Saccharomyces cerevisiae Vacuolar lysine transporter YPQ1 (YPQ1)

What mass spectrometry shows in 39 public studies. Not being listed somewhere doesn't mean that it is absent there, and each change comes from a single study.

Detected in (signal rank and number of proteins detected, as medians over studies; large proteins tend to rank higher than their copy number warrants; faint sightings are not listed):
- cultured cells — no. 1700 of 3800 (28 studies, middle half 1300 to 2000)

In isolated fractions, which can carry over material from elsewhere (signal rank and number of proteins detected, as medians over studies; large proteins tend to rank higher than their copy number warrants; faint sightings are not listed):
- cultured cells, vacuolar membrane — no. 110 of 2600 (1 study)
- cultured cells, 6,000 g pellet — no. 520 of 4000 (1 study)
- cultured cells, mitochondria — no. 710 of 2800 (3 studies, 400 to 900)
- cultured cells, 12,000 g pellet — no. 800 of 3600 (1 study)
- cultured cells, 3,000 g pellet — no. 940 of 3900 (1 study)
- cultured cells, 1,000 g pellet — no. 1100 of 3900 (1 study)

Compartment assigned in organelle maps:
- vacuole — yeast cells

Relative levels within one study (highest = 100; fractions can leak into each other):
- fractions of cultured cells: carbonate-washed membranes 100, crude membranes 43, ER membranes, Rtn1 immunoisolation 43, whole 19
- fractions of cultured cells: 6,000 g pellet 100, 3,000 g pellet 55, 12,000 g pellet 44, 1,000 g pellet 40, down to 24,000 g pellet 9

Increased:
- 10 h vs 0 h in sporulation medium [diploid SK1 budding yeast cells]: 1.6× (n=3)

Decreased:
- tunicamycin (4 h) vs untreated [wild-type Saccharomyces cerevisiae cells grown in SCD medium]: 1.6× (n=4)
- desiccated and rehydrated soluble fraction vs total lysate [clarified lysate of Saccharomyces cerevisiae BY4742 cells from log-phase culture]: 1.8× (n=3)
- ethanol vs glucose as carbon source, wild type [Saccharomyces cerevisiae cells]: 1.6× (n=4)
- 37 °C vs 23 °C in wild type [mitochondria isolated from Saccharomyces cerevisiae YPH499 cells]: 1.5× (n=4)

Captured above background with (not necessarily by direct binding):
- intermembrane space APEX vs no APEX, wild type [streptavidin pull-downs of biotinylated proteins from isolated mitochondria of Saccharomyces cerevisiae]: quantified only in WT IMS-APEX (n=4)

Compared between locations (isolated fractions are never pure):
- Elo3-isolated ER membranes vs whole cell lysate [Saccharomyces cerevisiae cells expressing Elo3 bait grown in SCD complete medium]: 9.2× higher (n=3)

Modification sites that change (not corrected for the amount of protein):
- S147 phosphorylation (Q12010): heat shock vs exponential growth, both untreated [Saccharomyces cerevisiae cells grown in SD medium]: quantified only in heat shock untreated (n=3)